== atpD (A-type ATP synthase subunit D), Methanococcus maripaludis ==

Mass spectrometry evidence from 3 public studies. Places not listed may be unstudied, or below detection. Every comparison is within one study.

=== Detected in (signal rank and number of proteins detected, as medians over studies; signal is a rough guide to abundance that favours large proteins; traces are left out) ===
• cultured cells	no. 130 of 730 (3 studies, 98 to 160)
• cultured cells (Methanococcus maripaludis with Desulfovibrio vulgaris)	no. 550 of 3000 (1 study)

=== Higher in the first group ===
• HR2 coculture sample 300 vs ancestral coculture — syntrophic coculture of Methanococcus maripaludis and Desulfovibrio vulgaris — 2.3-fold (n=5)
• HR2 coculture sample 1000 vs ancestral coculture — syntrophic coculture of Methanococcus maripaludis and Desulfovibrio vulgaris — 1.8-fold (n=5)